Daytime versus nighttime restricted feeding in mouse liver: small molecules

Male C57BL/6 mice were given food only during the light phase (ZT0-12), when mice normally rest, or only during the dark phase (ZT12-24), their usual feeding time. After three weeks on these schedules, livers were collected at matched times of day and profiled by GC-TOF mass spectrometry. Shifting mealtimes is known to reset peripheral clocks, such as the liver's, apart from the light-driven brain clock.

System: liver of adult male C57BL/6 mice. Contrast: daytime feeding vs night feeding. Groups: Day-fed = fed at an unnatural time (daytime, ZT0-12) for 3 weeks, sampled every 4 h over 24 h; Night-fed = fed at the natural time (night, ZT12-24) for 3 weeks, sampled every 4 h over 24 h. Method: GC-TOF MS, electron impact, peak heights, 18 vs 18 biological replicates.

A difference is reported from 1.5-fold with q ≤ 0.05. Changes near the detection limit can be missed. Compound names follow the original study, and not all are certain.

Of 210 compounds compared, 2 were higher and none lower in “Day-fed” than in “Night-fed”.

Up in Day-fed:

| name | fold | consistent replicates | q |
| --- | --- | --- | --- |
| Glucuronic acid | 1.7x | 18/18 | 0.004 |
| Homoserine | 1.5x | 16/18 | 0.01 |

A handful of metabolites pass the test once all collection times are pooled. Because feeding and fasting phases are offset between the groups, pooled differences mix state at sampling with longer-term adaptation.